Title: SEC10a, Exocyst complex component SEC10a, Arabidopsis thaliana [X5JA13]

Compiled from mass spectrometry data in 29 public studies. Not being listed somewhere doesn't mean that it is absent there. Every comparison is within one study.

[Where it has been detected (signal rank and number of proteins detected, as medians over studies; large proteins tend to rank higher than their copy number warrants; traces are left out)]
• cell suspension culture  no. 770 of 4800 (1 study)
• leaf epidermis (Arabidopsis thaliana with Fusarium graminearum)  no. 1100 of 3600 (1 study)
• leaf epidermis  no. 1200 of 3700 (1 study)
• mature pollen  no. 1400 of 3700 (1 study)
• whole plant  no. 1600 of 4500 (4 studies, 1400 to 2800)
• root  no. 2100 of 6600 (5 studies, 1900 to 2600)
• cultured cells  no. 1800 of 3500 (3 studies, 1000 to 2200)
• leaf  no. 1900 of 3400 (2 studies, 1800 to 1900)
• shoot  no. 2200 of 4800 (4 studies, 1800 to 2700)
• seedling  no. 2500 of 5000 (8 studies, middle half 1900 to 2600)

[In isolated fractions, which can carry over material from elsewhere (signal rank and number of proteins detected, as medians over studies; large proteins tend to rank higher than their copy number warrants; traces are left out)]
• cultured cells, clathrin-coated vesicles  no. 400 of 3400 (1 study)
• chloroplasts  no. 870 of 3700 (1 study)

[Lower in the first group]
• carbon starvation vs control with carbon, in Arabidopsis thaliana Col-0 plants: 1.8× (n=4)
• nitrogen starvation vs control with nitrogen, in Arabidopsis thaliana Col-0 plants: 5.7× (n=4)
• carbon starvation vs control with carbon, in atg7 knockout, in Arabidopsis thaliana plants: 3.1× (n=4)
• carbon starvation vs control with carbon, in atg8 nine-gene mutant, in Arabidopsis thaliana plants: 4.7× (n=4)

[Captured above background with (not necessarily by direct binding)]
• TurboID-YFP-LTI6b pull-down vs untagged rhm1-1 background, in streptavidin pull-downs from biotin-treated rhm1-1 mutant seedlings expressing TurboID-YFP-LTI6b vs streptavidin pull-downs from biotin-treated rhm1-1 mutant seedlings without TurboID construct: 15× (n=3)

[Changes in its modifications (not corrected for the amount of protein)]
• K219 ubiquitination (K-ε-GG) (X5JA13): dexamethasone (10 µM, 6 h, VND7 induction) vs mock, in VND7-VP16-GR line, in 10-day-old Arabidopsis thaliana seedlings: 2.1× higher (n=4)